MARCKS-knockout immortalized mouse macrophages: 24 h LPS vs unstimulated [1-176 of 1057]

A CRISPR-Cas9 clone of immortalized mouse macrophages lacking MARCKS was treated with 100 ng/ml lipopolysaccharide (LPS) for 24 hours and compared with unstimulated knockout cells. MARCKS is a myristoylated membrane protein that binds actin and phosphoinositides. LPS activates Toll-like receptor 4 signalling.

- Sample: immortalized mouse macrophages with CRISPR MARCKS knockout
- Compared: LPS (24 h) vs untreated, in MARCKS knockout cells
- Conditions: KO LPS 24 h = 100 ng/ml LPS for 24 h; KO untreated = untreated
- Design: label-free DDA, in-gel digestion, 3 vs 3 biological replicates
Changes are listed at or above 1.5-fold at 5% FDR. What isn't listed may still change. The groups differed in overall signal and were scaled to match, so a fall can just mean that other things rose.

Of 4889 proteins compared, 506 were higher and 551 lower in “KO LPS 24 h” than in “KO untreated”.

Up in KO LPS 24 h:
gene	protein	fold
Ptgs2	Prostaglandin G/H synthase 2	370-fold
Acod1	Cis-aconitate decarboxylase	100-fold
Radx	RPA-related protein RADX	52-fold
Tsr2	Pre-rRNA-processing protein TSR2 homolog	49-fold
Saa3	Serum amyloid A-3 protein	43-fold
Mycbp	c-Myc-binding protein	38-fold
Igf2bp3	Insulin-like growth factor 2 mRNA-binding protein 3	32-fold
Syf2	Pre-mRNA-splicing factor SYF2	29-fold
Clec12a	C-type lectin domain family 12 member A	28-fold
Fam241a	Uncharacterized protein FAM241A	27-fold
Leng8	Leukocyte receptor cluster member 8 homolog	20-fold
Crat	Carnitine O-acetyltransferase	19-fold
Irak3	Interleukin-1 receptor-associated kinase 3	19-fold
Cd40	Tumor necrosis factor receptor superfamily member 5	18-fold
Sumf2	Inactive C-alpha-formylglycine-generating enzyme 2	11-fold
Ppp3r1	Calcineurin subunit B type 1	10-fold
Brd7	Bromodomain-containing protein 7	9.3-fold
Tor3a	Torsin-3A	9-fold
Gle1	mRNA export factor GLE1	8.8-fold
Mbnl2	Muscleblind-like protein 2	7.7-fold
Slc7a2	Cationic amino acid transporter 2	7.4-fold
Stap1	Signal-transducing adaptor protein 1	7.3-fold
Ca13	Carbonic anhydrase 13	7.3-fold
Plscr1	Phospholipid scramblase 1	7.2-fold
Serf2	Small EDRK-rich factor 2	7-fold
Dock4	Dedicator of cytokinesis protein 4	7-fold
Klf16	Krueppel-like factor 16	6.5-fold
Nadk	NAD kinase	6.4-fold
Slc15a3	Solute carrier family 15 member 3	6.3-fold
Tasor2	Protein TASOR 2	6.3-fold
Elf1	ETS-related transcription factor Elf-1	6.2-fold
N4bp1	NEDD4-binding protein 1	6.2-fold
Med4	Mediator of RNA polymerase II transcription subunit 4	6.2-fold
Ece1	Endothelin-converting enzyme 1	6.1-fold
Gabpb2	GA-binding protein subunit beta-2	6-fold
Usp36	Ubiquitin carboxyl-terminal hydrolase 36	5.8-fold
Ogfr	Opioid growth factor receptor	5.8-fold
Asb6	Ankyrin repeat and SOCS box protein 6	5.8-fold
Zc3h13	Zinc finger CCCH domain-containing protein 13	5.4-fold
Parp10	Protein mono-ADP-ribosyltransferase PARP10	5.4-fold
Irgm1	Immunity-related GTPase family M protein 1	5.2-fold
Cdk12	Cyclin-dependent kinase 12	5.2-fold
Rigi	Antiviral innate immune response receptor RIG-I	5.1-fold
Afg3l1	Mitochondrial inner membrane m-AAA protease component AFG3L1	4.8-fold
Pik3ap1	Phosphoinositide 3-kinase adapter protein 1	4.8-fold
Helz2	3'-5' exoribonuclease HELZ2	4.8-fold
E2f4	Transcription factor E2F4	4.7-fold
Pilra	Paired immunoglobulin-like type 2 receptor alpha	4.5-fold
Lrrc25	Leucine-rich repeat-containing protein 25	4.5-fold
Yju2	Splicing factor YJU2	4.5-fold
Etnk1	Ethanolamine kinase 1	4.5-fold
Il1a	Interleukin-1 alpha	4.5-fold
Mrfap1	MORF4 family-associated protein 1	4.5-fold
Fau	Ubiquitin-like FUBI-ribosomal protein eS30 fusion protein	4.5-fold
Icam1	Intercellular adhesion molecule 1	4.4-fold
Phf11	PHD finger protein 11	4.3-fold
Bcl2l11	Bcl-2-like protein 11	4.3-fold
Prpf18	Pre-mRNA-splicing factor 18	4.3-fold
Tomm20	Mitochondrial import receptor subunit TOM20 homolog	4.3-fold
Eral1	GTPase Era, mitochondrial	4.2-fold
Lrrc8d	Volume-regulated anion channel subunit LRRC8D	4.2-fold
Slc39a14	Metal cation symporter ZIP14	4.1-fold
Otud5	OTU domain-containing protein 5	4.1-fold
Cdkn2aipnl	CDKN2AIP N-terminal-like protein	4-fold
Dhx33	ATP-dependent RNA helicase DHX33	4-fold
Fxr2	RNA-binding protein FXR2	4-fold
Gpatch4	G patch domain-containing protein 4	4-fold
Ifi211	Interferon-activable protein 211	3.9-fold

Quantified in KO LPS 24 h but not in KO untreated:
gene	name	replicates_detected
Marco	Macrophage receptor MARCO	3/3
Isg15	Ubiquitin-like protein ISG15	3/3
Cxcl10	C-X-C motif chemokine 10	3/3
Ccl2	C-C motif chemokine 2	3/3
Dhx58	ATP-dependent RNA helicase DHX58	3/3
Il1b	Interleukin-1 beta	3/3
Slc7a11	Cystine/glutamate transporter	3/3
Cebpd	CCAAT/enhancer-binding protein delta	3/3
Il1rn	Interleukin-1 receptor antagonist protein	3/3
Evi2b	Protein EVI2B	3/3
Rtp4	Receptor-transporting protein 4	3/3
Ifih1	Interferon-induced helicase C domain-containing protein 1	3/3
Appbp2	Amyloid protein-binding protein 2	3/3
Casp4	Caspase-4	3/3
Avl9	Late secretory pathway protein AVL9 homolog	3/3
Ifit3	Interferon-induced protein with tetratricopeptide repeats 3	3/3
Cks1b	Cyclin-dependent kinases regulatory subunit 1	3/3
Wbp4	WW domain-binding protein 4	3/3
Nsun4	5-cytosine rRNA methyltransferase NSUN4	3/3
Ss18	Protein SSXT	3/3
Fbxo30	F-box only protein 30	3/3
Irf9	Interferon regulatory factor 9	3/3
Pdcl	Phosducin-like protein	3/3
Dtwd1	tRNA-uridine aminocarboxypropyltransferase 1	3/3
Nos2	Nitric oxide synthase, inducible	3/3
Brip1	Fanconi anemia group J protein homolog	3/3
Ambra1	Activating molecule in BECN1-regulated autophagy protein 1	3/3
Sowahc	Ankyrin repeat domain-containing protein SOWAHC	3/3
Minpp1	Multiple inositol polyphosphate phosphatase 1	3/3
Ifit2	Interferon-induced protein with tetratricopeptide repeats 2	3/3
Rnf214	RING finger protein 214	3/3
Cdk13	Cyclin-dependent kinase 13	3/3
Med19	Mediator of RNA polymerase II transcription subunit 19	3/3
Anapc16	Anaphase-promoting complex subunit 16	3/3
Pstpip2	Proline-serine-threonine phosphatase-interacting protein 2	3/3
Nus1	Dehydrodolichyl diphosphate synthase complex subunit Nus1	3/3
Znf592	Zinc finger protein 592	3/3
Oas2	2'-5'-oligoadenylate synthase 2	3/3
Usp18	Ubl carboxyl-terminal hydrolase 18	3/3
Kdm5c	Lysine-specific demethylase 5C	3/3

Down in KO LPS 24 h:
gene	protein	fold
Tango2	Transport and Golgi organization 2 homolog	28-fold
Acss1	Acetyl-coenzyme A synthetase 2-like, mitochondrial	16-fold
Ndrg1	Protein NDRG1	15-fold
Atg12	Ubiquitin-like protein ATG12	13-fold
Acox3	Peroxisomal acyl-coenzyme A oxidase 3	11-fold
Mindy3	Ubiquitin carboxyl-terminal hydrolase MINDY-3	11-fold
Glipr1	Glioma pathogenesis-related protein 1	11-fold
Vsir	V-type immunoglobulin domain-containing suppressor of T-cell activation	9.5-fold
Il16	Pro-interleukin-16	9-fold
Tbl1xr1	F-box-like/WD repeat-containing protein TBL1XR1	8.6-fold
Mical1	[F-actin]-monooxygenase MICAL1	8.6-fold
Arsg	Arylsulfatase G	8-fold
Itgb3	Integrin beta-3	7.7-fold
Akap13	A-kinase anchor protein 13	7-fold
Lmf2	Lipase maturation factor 2	6.6-fold
Ppp2r2d	Serine/threonine-protein phosphatase 2A 55 kDa regulatory subunit B delta isoform	6.4-fold
Kif3b	Kinesin-like protein KIF3B	6.3-fold
Baiap2	BAR/IMD domain-containing adapter protein 2	6.2-fold
Fads1	Acyl-CoA (8-3)-desaturase	6-fold
Guf1	Translation factor Guf1, mitochondrial	5.9-fold
Slc50a1	Sugar transporter SWEET1	5.9-fold
Ccny	Cyclin-Y	5.8-fold
Ech1	Delta(3,5)-Delta(2,4)-dienoyl-CoA isomerase, mitochondrial	5.8-fold
Septin10	Septin-10	5.8-fold
Efemp1	EGF-containing fibulin-like extracellular matrix protein 1	5.8-fold
Themis2	Protein THEMIS2	5.5-fold
P2rx4	P2X purinoceptor 4	5.5-fold
Pgpep1	Pyroglutamyl-peptidase 1	5.4-fold
Vps13a	Intermembrane lipid transfer protein VPS13A	5.2-fold
Abcd2	ATP-binding cassette sub-family D member 2	5.2-fold
Retreg3	Reticulophagy regulator 3	5.1-fold
Pla2g15	Lysosomal phospholipase A and acyltransferase	4.9-fold
Stat5b	Signal transducer and activator of transcription 5B	4.9-fold
F13a1	Coagulation factor XIII A chain	4.7-fold
Tlr13	Toll-like receptor 13	4.7-fold
Dok3	Docking protein 3	4.7-fold
Rab3il1	Guanine nucleotide exchange factor for Rab-3A	4.6-fold
Rraga	Ras-related GTP-binding protein A	4.4-fold
Fn1	Fibronectin	4.3-fold
Paox	Peroxisomal N(1)-acetyl-spermine/spermidine oxidase	4.3-fold
Itpr3	Inositol 1,4,5-trisphosphate-gated calcium channel ITPR3	4.3-fold
Cyp4f3	Cytochrome P450 4F3	4.2-fold
Ptgr2	Prostaglandin reductase 2	4.2-fold
Tgfbi	Transforming growth factor-beta-induced protein ig-h3	4.2-fold
Csf1r	Macrophage colony-stimulating factor 1 receptor	4.2-fold
Fcgr3	Low affinity immunoglobulin gamma Fc region receptor III	4.1-fold
Kgd4	Alpha-ketoglutarate dehydrogenase component 4	4.1-fold
Ankrd28	Serine/threonine-protein phosphatase 6 regulatory ankyrin repeat subunit A	4.1-fold
Tcf25	Ribosome quality control complex subunit TCF25	4-fold
Itga6	Integrin alpha-6	4-fold
Slc25a51	Mitochondrial nicotinamide adenine dinucleotide transporter SLC25A51	4-fold
Sap130	Histone deacetylase complex subunit SAP130	4-fold
Rps6ka5	Ribosomal protein S6 kinase alpha-5	3.9-fold
Arg1	Arginase-1	3.9-fold
Nhlrc3	NHL repeat-containing protein 3	3.9-fold
Tmem126b	Complex I assembly factor TMEM126B, mitochondrial	3.8-fold
Efr3a	Protein EFR3 homolog A	3.8-fold
Appl2	DCC-interacting protein 13-beta	3.7-fold
Pcyox1l	Prenylcysteine oxidase 1-like	3.7-fold
Hsd17b8	(3R)-3-hydroxyacyl-CoA dehydrogenase	3.7-fold
Arrdc1	Arrestin domain-containing protein 1	3.7-fold
Pde6d	Retinal rod rhodopsin-sensitive cGMP 3',5'-cyclic phosphodiesterase subunit delta	3.6-fold
Engase	Cytosolic endo-beta-N-acetylglucosaminidase	3.6-fold
Luc7l	Putative RNA-binding protein Luc7-like 1	3.6-fold
Mtatp8	ATP synthase F(0) complex subunit 8	3.6-fold
Rgs14	Regulator of G-protein signaling 14	3.6-fold
Isoc2b	Isochorismatase domain-containing protein 2B	3.5-fold
Colec12	Collectin-12	3.5-fold

Late LPS markers such as MARCO, the IL-1 receptor antagonist, Slc7a11, Irak3, the interferon sensors Ifih1 and Dhx58, and Ccl2 are prominent. Lysosomal and peroxisomal proteins tend to decrease overall. The three replicates per condition are separate cultures of one immortalized knockout clone, not cells from independent animals.